PF3D7_1201100, RESA-like protein with PHIST and DnaJ domains, Plasmodium falciparum

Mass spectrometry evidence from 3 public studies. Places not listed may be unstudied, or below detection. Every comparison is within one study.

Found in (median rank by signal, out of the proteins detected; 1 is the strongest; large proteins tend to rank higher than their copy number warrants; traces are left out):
• asexual blood stage (Plasmodium falciparum with Homo sapiens) | #1800 of 5900 (1 study)
• cultured cells | #1600 of 3800 (2 studies, 1100 to 2100)
• gametocytes | #2700 of 4300 (1 study)